Ceramide and sphingomyelin species in SMA nanodiscs from human U2OS mitochondrial membranes

Crude mitochondria from untreated human U2OS osteosarcoma cells were solubilized with a styrene–maleic acid co-polymer. The co-polymer cuts membranes into small nanodiscs (SMALPs) that keep proteins together with their surrounding lipids. Lipids extracted from these nanodiscs were analyzed for ceramide and sphingomyelin species by liquid chromatography–tandem mass spectrometry.

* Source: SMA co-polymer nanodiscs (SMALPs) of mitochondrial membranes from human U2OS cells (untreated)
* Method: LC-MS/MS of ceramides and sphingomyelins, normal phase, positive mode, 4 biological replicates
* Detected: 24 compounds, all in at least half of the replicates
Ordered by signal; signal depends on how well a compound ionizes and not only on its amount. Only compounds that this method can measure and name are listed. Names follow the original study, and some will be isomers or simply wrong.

SM 18:1;O2/16:0; Cer 18:1;O2/16:0; Cer 18:1;O2/16:1; Cer 18:1;O2/24:1; Cer 18:1;O2/24:0; Cer 18:1;O2/14:0; SM 18:1;O2/16:1; SM 18:1;O2/24:1.
Cer 18:1;O2/18:0; SM 18:1;O2/14:0; SM 18:1;O2/18:0; Cer 18:1;O2/22:0; SM 18:1;O2/24:0; Cer 18:1;O2/26:1; Cer 18:1;O2/26:0; Cer 18:1;O2/18:1.
Cer 18:1;O2/20:0; SM 18:1;O2/22:0; SM 18:1;O2/18:1; SM 18:1;O2/22:1; SM 18:1;O2/20:0; Cer 18:1;O2/22:1; SM 18:1;O2/26:1; SM 18:1;O2/26:0.

Sphingomyelin 16:0 and ceramide 16:0 are the leading species. Sphingolipids are extracted into these nanodiscs inefficiently, so the composition may not fully mirror the parent membrane. Ceramide and sphingomyelin ionize differently, so intensities are comparable only within a class.